**argF – Ornithine carbamoyltransferase, Streptomyces coelicolor [Q93JF1]**

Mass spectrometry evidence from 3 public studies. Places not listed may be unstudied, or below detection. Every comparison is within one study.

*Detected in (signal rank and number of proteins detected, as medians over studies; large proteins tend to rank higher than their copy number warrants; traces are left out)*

  cultured cells: #970 of 1900 (2 studies, 750 to 1200)

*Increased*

  strain 2H1I vs wild type — Streptomyces coelicolor colonies grown on SFM agar — 26-fold (n=3)
  strain 9H1A vs wild type — Streptomyces coelicolor colonies grown on SFM agar — 29-fold (n=3)
  atrA overexpression vs empty vector, both in scbA deletion strain, 27 h — Streptomyces coelicolor A3(2) scbA deletion strains grown on solid 79NG medium — 1.6-fold (n=3)

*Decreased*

  41 h vs 29 h after inoculation (after vs before phosphate depletion) — mycelium of Streptomyces coelicolor M145 from batch fermentations — 2.1-fold (n=3)
  65 h vs 33 h after inoculation (after vs before phosphate depletion) — mycelium of Streptomyces coelicolor M1152 from batch fermentations — 1.7-fold (n=3)
  strain 2H1A vs wild type — Streptomyces coelicolor colonies grown on SFM agar — 1.5-fold (n=3)